## Arabidopsis thaliana leaf apoplast proteins after Albugo laibachii Nc14 infection compared with uninfected leaves

Albugo laibachii is an obligate biotrophic white rust oomycete adapted to Arabidopsis that grows in the intercellular spaces of the leaf. Apoplastic fluid from leaves 10 days after inoculation with isolate Nc14 was compared with fluid from uninfected leaves, using dimethyl labelling and searches against host and Albugo predicted proteomes.

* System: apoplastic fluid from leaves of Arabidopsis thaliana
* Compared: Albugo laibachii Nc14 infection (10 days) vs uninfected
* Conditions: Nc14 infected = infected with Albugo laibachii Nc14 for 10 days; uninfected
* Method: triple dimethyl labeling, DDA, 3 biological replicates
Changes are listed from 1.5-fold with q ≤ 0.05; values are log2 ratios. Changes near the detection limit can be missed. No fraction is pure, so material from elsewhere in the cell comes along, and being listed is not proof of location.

Of 1581 proteins tested, 4 were higher and none lower in “Nc14 infected” than in “uninfected”.

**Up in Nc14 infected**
AlNc14C92G5761;CCI43377.1: +6.7, 2/2 agree, q=0.02; CCI47110.1 (unnamed protein product): +3.9, 3/3 agree, q=0.03; CCI45572.1 (unnamed protein product): +3.5, 3/3 agree, q=0.04; CCI48056.1 (unnamed protein product): +3.4, 3/3 agree, q=0.03.

All of the increases are Albugo proteins. The largest is the A. laibachii gene product AlNc14C92G5761, followed by three unnamed proteins from the Albugo predicted proteomes. No host proteins stand out.